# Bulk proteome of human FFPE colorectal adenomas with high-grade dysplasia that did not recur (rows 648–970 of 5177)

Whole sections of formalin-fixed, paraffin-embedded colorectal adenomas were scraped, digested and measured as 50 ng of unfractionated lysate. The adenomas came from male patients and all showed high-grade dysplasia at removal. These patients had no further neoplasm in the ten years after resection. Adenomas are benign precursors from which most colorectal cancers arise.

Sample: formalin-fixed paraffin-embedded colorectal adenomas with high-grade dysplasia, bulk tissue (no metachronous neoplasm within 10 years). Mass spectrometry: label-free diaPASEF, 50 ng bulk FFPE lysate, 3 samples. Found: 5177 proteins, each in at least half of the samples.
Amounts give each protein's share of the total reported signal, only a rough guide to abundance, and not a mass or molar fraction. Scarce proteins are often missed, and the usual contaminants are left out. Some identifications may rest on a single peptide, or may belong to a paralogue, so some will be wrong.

| Rank | Gene | Share (%) |
| --- | --- | --- |
| 648 | HLA-DPB1 | 0.028 |
| 649 | F8W031 | 0.028 |
| 650 | DNM2 | 0.027 |
| 651 | RRBP1 | 0.027 |
| 652 | HLA-A | 0.027 |
| 653 | UBE2V1 | 0.027 |
| 654 | PCNA | 0.027 |
| 655 | CAPN1 | 0.027 |
| 656 | PDXDC1 | 0.027 |
| 657 | STK24 | 0.027 |
| 658 | RAB3D | 0.027 |
| 659 | MAGOH | 0.027 |
| 660 | COL14A1 | 0.027 |
| 661 | RAB5B | 0.027 |
| 662 | H4C7 | 0.027 |
| 663 | GRPEL1 | 0.027 |
| 664 | ATIC | 0.027 |
| 665 | ACAT1 | 0.027 |
| 666 | URGCP | 0.027 |
| 667 | SOD3 | 0.027 |
| 668 | DLAT | 0.027 |
| 669 | PDE4D | 0.027 |
| 670 | SEC22B | 0.027 |
| 671 | PMPCB | 0.027 |
| 672 | APOA4 | 0.027 |
| 673 | SEC61B | 0.027 |
| 674 | BCAP31 | 0.027 |
| 675 | TFAM | 0.027 |
| 676 | PRMT1 | 0.027 |
| 677 | CTSS | 0.027 |
| 678 | ACO1 | 0.027 |
| 679 | TALDO1 | 0.027 |
| 680 | TPD52L2 | 0.027 |
| 681 | BDH1 | 0.026 |
| 682 | ERH | 0.026 |
| 683 | NDUFB4 | 0.026 |
| 684 | ZYX | 0.026 |
| 685 | PREP | 0.026 |
| 686 | HNRNPH3 | 0.026 |
| 687 | PTBP1 | 0.026 |
| 688 | COPE | 0.026 |
| 689 | SORD | 0.026 |
| 690 | ACSL5 | 0.026 |
| 691 | NARS1 | 0.026 |
| 692 | SF3B3 | 0.026 |
| 693 | SOD1 | 0.026 |
| 694 | PAFAH1B3 | 0.026 |
| 695 | DPP3 | 0.026 |
| 696 | CALU | 0.026 |
| 697 | TMX1 | 0.026 |
| 698 | MAGT1 | 0.026 |
| 699 | PCMT1 | 0.026 |
| 700 | SRRM2 | 0.026 |
| 701 | ARFIP1 | 0.026 |
| 702 | MYO1C | 0.026 |
| 703 | MAP2K5 | 0.026 |
| 704 | DEK | 0.025 |
| 705 | ATP5MG | 0.025 |
| 706 | RBM41 | 0.025 |
| 707 | AKR1C3 | 0.025 |
| 708 | MATR3 | 0.025 |
| 709 | PDCD10 | 0.025 |
| 710 | HNRNPH1 | 0.025 |
| 711 | SLC25A1 | 0.025 |
| 712 | TGM2 | 0.025 |
| 713 | DDX17 | 0.025 |
| 714 | ADD3 | 0.025 |
| 715 | COX5A | 0.025 |
| 716 | KARS1 | 0.025 |
| 717 | DYNC1I2 | 0.025 |
| 718 | LMAN1 | 0.025 |
| 719 | MAPK1 | 0.025 |
| 720 | CTNND1 | 0.025 |
| 721 | TSTD1 | 0.025 |
| 722 | LATS1 | 0.025 |
| 723 | DDX21 | 0.025 |
| 724 | HSPG2 | 0.025 |
| 725 | NIPSNAP1 | 0.025 |
| 726 | KRT7 | 0.025 |
| 727 | NIBAN2 | 0.025 |
| 728 | KPNB1 | 0.025 |
| 729 | LAP3 | 0.025 |
| 730 | GSTK1 | 0.025 |
| 731 | FKBP2 | 0.024 |
| 732 | STMN1 | 0.024 |
| 733 | OXA1L | 0.024 |
| 734 | ATP5PD | 0.024 |
| 735 | NDUFS1 | 0.024 |
| 736 | TLN1 | 0.024 |
| 737 | TIAL1 | 0.024 |
| 738 | CYB5A | 0.024 |
| 739 | CHMP2A | 0.024 |
| 740 | OTUB1 | 0.024 |
| 741 | PRPF19 | 0.024 |
| 742 | GALM | 0.024 |
| 743 | STT3B | 0.024 |
| 744 | SNU13 | 0.024 |
| 745 | VPS26A | 0.024 |
| 746 | NUP93 | 0.024 |
| 747 | HSDL2 | 0.024 |
| 748 | AHSA1 | 0.024 |
| 749 | MAT2A | 0.024 |
| 750 | PSMA2 | 0.024 |
| 751 | TRIOBP | 0.024 |
| 752 | MRPL38 | 0.024 |
| 753 | ERMP1 | 0.023 |
| 754 | STARD10 | 0.023 |
| 755 | FLT4 | 0.023 |
| 756 | RAB14 | 0.023 |
| 757 | TBCA | 0.023 |
| 758 | STT3A | 0.023 |
| 759 | DPYSL2 | 0.023 |
| 760 | CHMP4B | 0.023 |
| 761 | EFHD2 | 0.023 |
| 762 | DNPEP | 0.023 |
| 763 | PSMA6 | 0.023 |
| 764 | COX20 | 0.023 |
| 765 | ERO1A | 0.023 |
| 766 | FKBP9 | 0.023 |
| 767 | POLE2 | 0.023 |
| 768 | VCP | 0.023 |
| 769 | TXNDC12 | 0.023 |
| 770 | DTYMK | 0.023 |
| 771 | RPS23 | 0.023 |
| 772 | PARP1 | 0.023 |
| 773 | TES | 0.023 |
| 774 | PSMC4 | 0.023 |
| 775 | SUGT1 | 0.023 |
| 776 | DDN | 0.023 |
| 777 | HDAC2 | 0.023 |
| 778 | SMC1A | 0.023 |
| 779 | PSMD13 | 0.023 |
| 780 | MAT2B | 0.023 |
| 781 | LRRC59 | 0.023 |
| 782 | RAB5C | 0.023 |
| 783 | CALD1 | 0.023 |
| 784 | MCM5 | 0.023 |
| 785 | CYFIP1 | 0.023 |
| 786 | H3C1 | 0.023 |
| 787 | PARK7 | 0.023 |
| 788 | CC2D1A | 0.022 |
| 789 | DDX3X | 0.022 |
| 790 | IVD | 0.022 |
| 791 | SLC23A2 | 0.022 |
| 792 | SLC2A1 | 0.022 |
| 793 | GAR1 | 0.022 |
| 794 | GOT1 | 0.022 |
| 795 | UBA2 | 0.022 |
| 796 | UBE2K | 0.022 |
| 797 | OLFM4 | 0.022 |
| 798 | TUBB1 | 0.022 |
| 799 | RAB5A | 0.022 |
| 800 | ALDH1A1 | 0.022 |
| 801 | RPL36 | 0.022 |
| 802 | RPL32 | 0.022 |
| 803 | ALDH16A1 | 0.022 |
| 804 | SRP14 | 0.022 |
| 805 | SERBP1 | 0.022 |
| 806 | MYLK | 0.022 |
| 807 | PML | 0.022 |
| 808 | OTUD4 | 0.022 |
| 809 | FKBP11 | 0.022 |
| 810 | SCARB2 | 0.022 |
| 811 | EMILIN1 | 0.022 |
| 812 | ITGB1 | 0.022 |
| 813 | LUM | 0.022 |
| 814 | ADH1B | 0.021 |
| 815 | NAMPT | 0.021 |
| 816 | DCN | 0.021 |
| 817 | ACTR3 | 0.021 |
| 818 | ATP5MF-PTCD1 | 0.021 |
| 819 | ALDH18A1 | 0.021 |
| 820 | HMGN1 | 0.021 |
| 821 | UBE2L3 | 0.021 |
| 822 | EIF3J | 0.021 |
| 823 | KHDRBS1 | 0.021 |
| 824 | FN1 | 0.021 |
| 825 | RTCB | 0.021 |
| 826 | IGKC | 0.021 |
| 827 | ECH1 | 0.021 |
| 828 | HEBP1 | 0.021 |
| 829 | EML4 | 0.021 |
| 830 | VARS1 | 0.021 |
| 831 | HMGB2 | 0.021 |
| 832 | C1QBP | 0.021 |
| 833 | PGAM1 | 0.021 |
| 834 | PRG2 | 0.021 |
| 835 | AP2S1 | 0.021 |
| 836 | CYP2S1 | 0.021 |
| 837 | CAST | 0.021 |
| 838 | PLS1 | 0.021 |
| 839 | RAB6B | 0.021 |
| 840 | DDB1 | 0.021 |
| 841 | FGG | 0.021 |
| 842 | NAF1 | 0.021 |
| 843 | MRRF | 0.021 |
| 844 | RUVBL1 | 0.021 |
| 845 | BAHD1 | 0.021 |
| 846 | FLOT1 | 0.021 |
| 847 | HEXB | 0.021 |
| 848 | SERPINC1 | 0.021 |
| 849 | DARS1 | 0.021 |
| 850 | VTA1 | 0.021 |
| 851 | ACAT2 | 0.021 |
| 852 | DHRS4L1 | 0.021 |
| 853 | PAK6 | 0.021 |
| 854 | LTBP4 | 0.021 |
| 855 | GFM1 | 0.021 |
| 856 | HSD17B10 | 0.021 |
| 857 | NACA | 0.021 |
| 858 | C3 | 0.021 |
| 859 | OGDH | 0.02 |
| 860 | H1-10 | 0.02 |
| 861 | SUMO2 | 0.02 |
| 862 | SNRNP70 | 0.02 |
| 863 | COL8A2 | 0.02 |
| 864 | EIF3H | 0.02 |
| 865 | NASP | 0.02 |
| 866 | MTDH | 0.02 |
| 867 | POTEF | 0.02 |
| 868 | HYOU1 | 0.02 |
| 869 | ANO8 | 0.02 |
| 870 | PSME3 | 0.02 |
| 871 | MYO9B | 0.02 |
| 872 | DHX15 | 0.02 |
| 873 | DDAH2 | 0.02 |
| 874 | OPA1 | 0.02 |
| 875 | EIF2S1 | 0.02 |
| 876 | RAB2A | 0.02 |
| 877 | PNP | 0.02 |
| 878 | ALDH7A1 | 0.02 |
| 879 | PREX1 | 0.02 |
| 880 | NAGK | 0.02 |
| 881 | NECTIN1 | 0.02 |
| 882 | CCT5 | 0.02 |
| 883 | LMAN2 | 0.02 |
| 884 | RBBP4 | 0.02 |
| 885 | NUDCD1 | 0.02 |
| 886 | UCHL3 | 0.02 |
| 887 | CD44 | 0.02 |
| 888 | ATP6V1B2 | 0.02 |
| 889 | CDV3 | 0.019 |
| 890 | ITGB4 | 0.019 |
| 891 | CCAR2 | 0.019 |
| 892 | PPP3CA | 0.019 |
| 893 | CTSZ | 0.019 |
| 894 | FAM3D | 0.019 |
| 895 | SRRT | 0.019 |
| 896 | COTL1 | 0.019 |
| 897 | OGN | 0.019 |
| 898 | RMDN3 | 0.019 |
| 899 | PSMB7 | 0.019 |
| 900 | RBM14 | 0.019 |
| 901 | MARCKSL1 | 0.019 |
| 902 | PSPC1 | 0.019 |
| 903 | PGAM5 | 0.019 |
| 904 | TPR | 0.019 |
| 905 | EIF3A | 0.019 |
| 906 | TM9SF3 | 0.019 |
| 907 | GARS1 | 0.019 |
| 908 | TSN | 0.019 |
| 909 | GNAI2 | 0.019 |
| 910 | ACADS | 0.019 |
| 911 | ATP5F1C | 0.019 |
| 912 | NME2P1 | 0.019 |
| 913 | GMPS | 0.019 |
| 914 | FAM120A | 0.019 |
| 915 | CDC5L | 0.019 |
| 916 | SAFB | 0.019 |
| 917 | MYO1A | 0.019 |
| 918 | NSFL1C | 0.019 |
| 919 | SDHB | 0.019 |
| 920 | QDPR | 0.019 |
| 921 | SUCLG2 | 0.019 |
| 922 | SEC11A | 0.019 |
| 923 | PARL | 0.019 |
| 924 | PAICS | 0.019 |
| 925 | DPY30 | 0.019 |
| 926 | PSMD7 | 0.019 |
| 927 | PPP1R7 | 0.019 |
| 928 | U2AF2 | 0.019 |
| 929 | ILF2 | 0.019 |
| 930 | TMEM43 | 0.019 |
| 931 | DIABLO | 0.019 |
| 932 | FBLN5 | 0.019 |
| 933 | TMSB10 | 0.019 |
| 934 | MYO18B | 0.019 |
| 935 | PGD | 0.019 |
| 936 | MCTS1 | 0.018 |
| 937 | ECHS1 | 0.018 |
| 938 | RPL14 | 0.018 |
| 939 | RPS27L | 0.018 |
| 940 | MISP | 0.018 |
| 941 | EIF3G | 0.018 |
| 942 | TM9SF4 | 0.018 |
| 943 | ST13 | 0.018 |
| 944 | PPP2CB | 0.018 |
| 945 | FBL | 0.018 |
| 946 | CBR1 | 0.018 |
| 947 | GPD2 | 0.018 |
| 948 | LCN2 | 0.018 |
| 949 | ATAD3A | 0.018 |
| 950 | MROH6 | 0.018 |
| 951 | SEPTIN7 | 0.018 |
| 952 | PCCB | 0.018 |
| 953 | PSMF1 | 0.018 |
| 954 | NPEPPS | 0.018 |
| 955 | PDHB | 0.018 |
| 956 | FHL2 | 0.018 |
| 957 | ALDH6A1 | 0.018 |
| 958 | NUCB1 | 0.018 |
| 959 | SNRPA1 | 0.018 |
| 960 | UQCRC2 | 0.018 |
| 961 | ARHGAP1 | 0.018 |
| 962 | SLC25A6 | 0.018 |
| 963 | IDH3A | 0.018 |
| 964 | HDHD5 | 0.018 |
| 965 | ASAH1 | 0.018 |
| 966 | ERP29 | 0.018 |
| 967 | HNRNPR | 0.018 |
| 968 | PRKCSH | 0.018 |
| 969 | CA2 | 0.018 |
| 970 | HDLBP | 0.018 |